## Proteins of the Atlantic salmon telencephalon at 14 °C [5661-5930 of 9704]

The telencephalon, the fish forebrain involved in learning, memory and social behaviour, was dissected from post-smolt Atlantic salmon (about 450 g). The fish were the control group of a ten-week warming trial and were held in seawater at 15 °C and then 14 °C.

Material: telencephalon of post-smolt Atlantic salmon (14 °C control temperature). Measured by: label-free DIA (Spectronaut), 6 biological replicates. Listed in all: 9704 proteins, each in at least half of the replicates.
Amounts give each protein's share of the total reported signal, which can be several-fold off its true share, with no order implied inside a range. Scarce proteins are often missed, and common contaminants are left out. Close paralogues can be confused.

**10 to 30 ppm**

| gene | description |
| --- | --- |
| AAKG1 | 5'-AMP-activated protein kinase subunit gamma-1 |
| aars2 | Alanine--tRNA ligase |
| AB14B | Abhydrolase domain-containing protein 14B |
| ABCF2 | ATP-binding cassette sub-family F member 2 |
| adam22 | Disintegrin and metalloproteinase domain-containing protein 22 |
| adgrb3 | Brain-specific angiogenesis inhibitor 3 |
| AMBP | Protein AMBP |
| armc8 | Armadillo repeat-containing protein 8 |
| ARMET | ARMET |
| atl1 | Atlastin-1 |
| bysl | Bystin |
| c1qtnf4 | Complement C1q tumor necrosis factor-related protein 4 isoform X1 |
| cars2 | cysteine--tRNA ligase |
| cdc42ep4 | Cdc42 effector protein 4 |
| chid1 | Chitinase domain containing 1-like |
| chmp7 | Charged multivesicular body protein 7 |
| COMD7 | COMM domain-containing protein 7 |
| COX7R | Cytochrome c oxidase subunit 7A-related protein, mitochondrial-like |
| cssa25h2orf76 | UPF0538 protein C2orf76 homolog |
| cstf1 | Cleavage stimulation factor 50 kDa subunit |
| CTBL1 | Beta-catenin-like protein 1 |
| CTL2B | CTLA-2-beta |
| dc1i2 | Cytoplasmic dynein 1 intermediate chain 2 isoform X1 |
| dlgap4 | Disks large-associated protein 4 isoform X1 |
| drap1 | Dr1-associated corepressor isoform X1 |
| dynlt3 | Dynein light chain Tctex-type 3 isoform X1 |
| ecsit | Evolutionarily conserved signaling intermediate in Toll pathway, mitochondrial |
| EHD3 | EH domain-containing protein 3 |
| eif6 | Eukaryotic translation initiation factor 6 |
| exosc9 | Exosome complex component RRP45 |
| fam160b1 | Protein FAM160B1 |
| fat2 | Protocadherin Fat 2 |
| glmn | Glomulin isoform X1 |
| gpn1 | GPN-loop GTPase |
| ICAL | Calpastatin |
| ikbkap | Elongator complex protein 1 |
| impdh2 | Inosine-5'-monophosphate dehydrogenase |
| IPYR2 | inorganic diphosphatase |
| ldah | Lipid droplet-associated hydrolase |
| lmf1 | Lipase maturation factor |
| LOC100136404 | Glutamate dehydrogenase |
| LOC100195223 | RNA 3'-terminal-phosphate cyclase (ATP) |
| LOC100380664 | Cytoglobin-2 |
| LOC100380684 | Unconventional myosin-If |
| LOC100380759 | threonine--tRNA ligase |
| LOC100526765 | vascular cell adhesion protein 1 |
| LOC106560380 | Rho GTPase-activating protein 39-like isoform X1 |
| LOC106560694 | Junctional adhesion molecule A |
| LOC106561448 | Engulfment and cell motility protein 3-like isoform X1 |
| LOC106561729 | Tumor protein p53-inducible protein 11 |
| LOC106562065 | Embryonic polyadenylate-binding protein 2-B-like isoform X1 |
| LOC106562367 | Tubby-like protein |
| LOC106562497 | Uncharacterized protein LOC106562497 |
| LOC106562949 | Torsin |
| LOC106563155 | GPN-loop GTPase 3 |
| LOC106563269 | E3 ubiquitin-protein ligase TRIM32-like |
| LOC106563375 | Neuroligin-2-like isoform X1 |
| LOC106563406 | Protein FAM98B-like isoform X2 |
| LOC106563603 | Mycophenolic acid acyl-glucuronide esterase, mitochondrial-like |
| LOC106563605 | Matrin-3-like |
| LOC106564201 | Trichohyalin-like isoform X1 |
| LOC106564512 | Transcription activator BRG1-like |
| LOC106564891 | Prenylcysteine oxidase-like |
| LOC106565050 | Endoplasmic reticulum-Golgi intermediate compartment protein |
| LOC106565064 | Charged multivesicular body protein 4b |
| LOC106565499 | Synaptoporin-like |
| LOC106565914 | Voltage-gated potassium channel subunit beta-1 |
| LOC106566303 | Calcium-transporting ATPase |
| LOC106566415 | Copine-5-like |
| LOC106566435 | Brefeldin A-inhibited guanine nucleotide-exchange protein 2-like |
| LOC106567148 | Basement membrane-specific heparan sulfate proteoglycan core protein-like isoform X1 |
| LOC106567268 | Neurofascin-like isoform X1 |
| LOC106567286 | Protein anoxia up-regulated-like |
| LOC106567384 | N-acetylaspartylglutamate synthase |
| LOC106567580 | Glutamate receptor |
| LOC106567848 | Glutamate receptor |
| LOC106568272 | Tricarboxylate transport protein, mitochondrial |
| LOC106569734 | BAG family molecular chaperone regulator 1 |
| LOC106570309 | Glucocorticoid-induced transcript 1 protein-like isoform X1 |
| LOC106570752 | ubiquitinyl hydrolase 1 |
| LOC106570962 | Iron-sulfur cluster assembly 1 homolog, mitochondrial |
| LOC106571050 | YLP motif-containing protein 1-like |
| LOC106571367 | Tumor protein D53 homolog isoform X1 |
| LOC106571556 | 1-phosphatidylinositol 4,5-bisphosphate phosphodiesterase |
| LOC106571593 | Serine/threonine protein phosphatase 2A regulatory subunit |
| LOC106572185 | Ral GTPase-activating protein subunit beta-like isoform X1 |
| LOC106572607 | Ganglioside-induced differentiation-associated protein 1-like 1 |
| LOC106572864 | Synaptophysin-like protein 2 |
| LOC106573117 | Testin |
| LOC106573350 | CD44 antigen |
| LOC106573503 | Tropomyosin alpha-1 chain-like isoform X1 |
| LOC106573649 | Protein NDRG4 isoform X1 |
| LOC106573760 | Aminopeptidase |
| LOC106573851 | Non-homologous end-joining factor 1-like isoform X1 |
| LOC106573927 | Microtubule-associated protein 1B-like |
| LOC106574129 | Protein phosphatase inhibitor 2-like |
| LOC106574268 | Neuroligin-4, X-linked-like isoform X1 |
| LOC106574363 | Ras-associated and pleckstrin homology domains-containing protein 1-like |
| LOC106574475 | ELAV-like protein |
| LOC106574515 | UDP-glucose:glycoprotein glucosyltransferase 1-like isoform X1 |
| LOC106575015 | ADP-ribosylation factor-like protein 6 |
| LOC106575054 | Serine/threonine-protein kinase 24-like |
| LOC106575371 | Phosphatidylinositol 4-phosphate 5-kinase type-1 alpha-like |
| LOC106575476 | Short/branched chain specific acyl-CoA dehydrogenase, mitochondrial-like |
| LOC106575752 | Coagulation factor X-like |
| LOC106575862 | Uncharacterized protein LOC106575862 |
| LOC106576747 | Echinoderm microtubule-associated protein-like 4 isoform X1 |
| LOC106576879 | Kinesin light chain |
| LOC106576885 | Ubiquitin-like protein ATG12 |
| LOC106577523 | Metastasis-associated protein MTA2-like isoform X1 |
| LOC106577844 | Phosphatidylinositol 3-kinase catalytic subunit type 3 |
| LOC106577942 | FACT complex subunit |
| LOC106578183 | UDP-glucose 4-epimerase |
| LOC106578546 | Ras-related protein Rab-18 |
| LOC106579286 | Inhibitor of nuclear factor kappa-B kinase subunit alpha |
| LOC106579292 | Acyl-CoA synthetase family member 2, mitochondrial-like isoform X1 |
| LOC106579455 | non-specific protein-tyrosine kinase |
| LOC106579633 | Nectin-1-like |
| LOC106580048 | Mothers against decapentaplegic homolog |
| LOC106580090 | tubulin-glutamate carboxypeptidase |
| LOC106580422 | Tricarboxylate transport protein, mitochondrial-like |
| LOC106580513 | Tetraspanin-15-like isoform X1 |
| LOC106580689 | WD repeat and FYVE domain-containing protein 1 |
| LOC106581193 | Ras-related protein Rab-34-like isoform X1 |
| LOC106581252 | CUE domain-containing protein 1-like isoform X1 |
| LOC106581305 | Solute carrier family 25 member 36-A-like |
| LOC106581338 | NADH dehydrogenase (Ubiquinone) complex I, assembly factor 6-like |
| LOC106581494 | Signal recognition particle receptor subunit beta |
| LOC106581954 | UDP-glucuronosyltransferase-like |
| LOC106582013 | SPRY domain-containing protein 7 |
| LOC106582271 | Pre-mRNA-splicing factor CWC22 homolog |
| LOC106583103 | Rootletin-like isoform X1 |
| LOC106583604 | Keratin, type II cytoskeletal 8-like |
| LOC106583750 | RNA-binding protein 15B |
| LOC106583792 | Plasma membrane calcium-transporting ATPase 2-like |
| LOC106583900 | SH2B adapter protein 1-like |
| LOC106583950 | Tyrosine-protein kinase receptor |
| LOC106585139 | Rab-like protein 6 isoform X1 |
| LOC106585496 | Malectin-like |
| LOC106585699 | Alpha-1-antitrypsin-like |
| LOC106586249 | Alkylglycerone-phosphate synthase |
| LOC106586265 | Muscleblind-like protein 2a isoform X1 |
| LOC106586343 | Phosphoinositide phospholipase C |
| LOC106586417 | Protein disulfide-isomerase A5-like |
| LOC106586922 | DnaJ homolog subfamily B member 6-like |
| LOC106587183 | Glycine cleavage system H protein |
| LOC106587189 | BolA-like protein 3 |
| LOC106587472 | Nuclear pore complex protein Nup133-like |
| LOC106587708 | COP9 signalosome complex subunit 2-like isoform X1 |
| LOC106588366 | Ectonucleotide pyrophosphatase/phosphodiesterase family member 2-like |
| LOC106588402 | Major histocompatibility complex class I-related gene protein-like |
| LOC106589535 | Cold shock domain-containing protein C2-like |
| LOC106589579 | Tectonin beta-propeller repeat-containing protein 1-like |
| LOC106589781 | Exportin-5-like |
| LOC106590025 | Integrin beta |
| LOC106590252 | 2,3-dehydroadipyl-CoA hydratase-like isoform X1 |
| LOC106590393 | Armadillo repeat-containing protein 1 |
| LOC106590586 | Uncharacterized protein LOC106590586 |
| LOC106591788 | Cartilage acidic protein 1-like isoform X1 |
| LOC106591944 | Secretogranin-2-like |
| LOC106591976 | Nuclear pore complex protein Nup50-like |
| LOC106592294 | TRPM8 channel-associated factor homolog |
| LOC106592465 | CLIP-associating protein 2-like |
| LOC106593286 | Unconventional myosin-Ie-like isoform X1 |
| LOC106593396 | Neuroblastoma-amplified sequence-like |
| LOC106593443 | fructose-bisphosphatase |
| LOC106593806 | UDP-glucuronosyltransferase |
| LOC106594038 | non-specific serine/threonine protein kinase |
| LOC106594265 | Receptor-type tyrosine-protein phosphatase epsilon-like |
| LOC106594566 | Nucleoporin SEH1 isoform X1 |
| LOC106597525 | Protocadherin gamma-A12-like |
| LOC106598452 | Phosphodiesterase |
| LOC106598456 | SH3-containing GRB2-like protein 3-interacting protein 1 isoform X1 |
| LOC106599036 | Mitochondrial import inner membrane translocase subunit TIM44 |
| LOC106599269 | tRNA selenocysteine-associated protein 1 |
| LOC106600329 | DDB1- and CUL4-associated factor 8-like isoform X1 |
| LOC106601329 | non-specific serine/threonine protein kinase |
| LOC106601611 | LIM domain-containing protein 2-like isoform X1 |
| LOC106601739 | Luc7-like protein 3 |
| LOC106602056 | mannosyl-glycoprotein endo-beta-N-acetylglucosaminidase |
| LOC106602192 | Calcium uptake protein 3, mitochondrial-like isoform X1 |
| LOC106603011 | EMILIN-1-like isoform X1 |
| LOC106603076 | APC membrane recruitment protein 2-like |
| LOC106603269 | Alpha-L-fucosidase |
| LOC106603334 | Plastin-3 |
| LOC106603454 | Cell surface glycoprotein MUC18-like isoform X1 |
| LOC106603776 | Ribosomal protein S6 kinase |
| LOC106603827 | NACHT, LRR and PYD domains-containing protein 3-like |
| LOC106604134 | Shootin-1 |
| LOC106604139 | Matrin-3-like |
| LOC106604166 | Protocadherin-11 X-linked-like isoform X1 |
| LOC106604436 | Lysosome-associated membrane glycoprotein 2-like isoform X1 |
| LOC106604746 | Rho guanine nucleotide exchange factor 6-like isoform X1 |
| LOC106604751 | Sodium/hydrogen exchanger |
| LOC106604788 | Testican-1-like isoform X1 |
| LOC106604925 | Receptor expression-enhancing protein |
| LOC106605451 | Transcriptional repressor p66-beta-like isoform X1 |
| LOC106606009 | Protein S100 |
| LOC106606529 | Far upstream element-binding protein 2-like isoform X3 |
| LOC106607096 | WW domain-binding protein 11-like |
| LOC106607128 | Protein FAM234B-like |
| LOC106607164 | Ran GTPase-activating protein 1-like isoform X1 |
| LOC106607175 | Protein LSM12 homolog A |
| LOC106607216 | Hemicentin-1-like |
| LOC106607970 | Sorting nexin-3-like |
| LOC106608153 | Signal-induced proliferation-associated 1-like protein 1 |
| LOC106608510 | Dynactin subunit 6 |
| LOC106608764 | DnaJ homolog subfamily C member 3-like |
| LOC106608940 | Carboxylic ester hydrolase |
| LOC106609766 | ATP synthase mitochondrial F1 complex assembly factor 2-like isoform X1 |
| LOC106611592 | Sorting nexin |
| LOC106611634 | Nuclear cap-binding protein subunit 1-like isoform X1 |
| LOC106611655 | Catenin delta-1-like |
| LOC106611766 | Sorting nexin-12-like isoform X1 |
| LOC106611888 | E3 ubiquitin protein ligase |
| LOC106612015 | Long-chain-fatty-acid--CoA ligase |
| LOC106612565 | 39S ribosomal protein L44, mitochondrial-like |
| LOC106612620 | serine--tRNA ligase |
| LOC106612788 | Fructose-bisphosphate aldolase |
| LOC106613084 | Neurofibromin-like isoform X1 |
| LOC106613113 | 28S ribosomal protein S22, mitochondrial-like |
| LOC106613852 | Ryanodine receptor 2-like |
| LOC106613871 | Glypican-1-like |
| lpcat1 | Lysophosphatidylcholine acyltransferase 1 isoform X1 |
| madd | MAP kinase-activating death domain protein |
| MCA3 | Eukaryotic translation elongation factor 1 epsilon-1 |
| mpp1 | 55 kDa erythrocyte membrane protein |
| MPRD | Cation-dependent mannose-6-phosphate receptor |
| MRT4 | Ribosome assembly factor mrt4 |
| mtm1 | Phosphatidylinositol-3,5-bisphosphate 3-phosphatase |
| MTMR2 | Phosphatidylinositol-3,5-bisphosphate 3-phosphatase |
| N6MT2 | EEF1A lysine methyltransferase 1 |
| napa | Alpha-soluble NSF attachment protein isoform X1 |
| ncbp1 | Nuclear cap-binding protein subunit 1 |
| NTAN1 | N-terminal asparagine amidohydrolase |
| NU107 | Nuclear pore complex protein |
| oxr1 | Oxidation resistance protein 1 isoform X1 |
| parp12b | Protein mono-ADP-ribosyltransferase PARP12b |
| pfas | phosphoribosylformylglycinamidine synthase |
| PGDH | 15-hydroxyprostaglandin dehydrogenase |
| pofut1 | GDP-fucose protein O-fucosyltransferase 1 |
| pon2 | Paraoxonase |
| PPIL1 | Peptidyl-prolyl cis-trans isomerase |
| ppil4 | Peptidyl-prolyl cis-trans isomerase |
| rasgrp2 | RAS guanyl-releasing protein 2 |
| RB33B | Ras-related protein Rab-33B |
| rfa1 | Replication protein A subunit |
| rfc3 | Replication factor C subunit 3 isoform X1 |
| RFC4 | Replication factor C subunit 4 |
| RT34 | 28S ribosomal protein S34, mitochondrial |
| sez6l2 | Seizure 6-like protein 2 |
| sh2b2 | SH2B adapter protein 2 |
| snx33 | Sorting nexin |
| SPT4H | Transcription elongation factor SPT4 |
| strn4 | Striatin-4 |
| syt16 | Synaptotagmin-16 isoform X1 |
| tex10 | Testis-expressed sequence 10 protein |
| tm205 | Transmembrane protein 205 |
| tma16 | Translation machinery-associated protein 16 |
| TMED7 | Transmembrane emp24 domain-containing protein 7 |
| trappc9 | Trafficking protein particle complex subunit 9 isoform X1 |
| tubgcp3 | Gamma-tubulin complex component |
| TYBA | Thymosin beta |
| usp16 | Ubiquitin carboxyl-terminal hydrolase |
| vipas39 | Spermatogenesis-defective protein 39 homolog |
| VP26A | Vacuolar protein sorting-associated protein 26A |
| VP37A | Vacuolar protein sorting-associated protein 37A |
| wdr45 | WD repeat domain phosphoinositide-interacting protein 4 |
| wdr7 | WD repeat-containing protein 7 |
| YBX2A | Y-box-binding protein 2-A |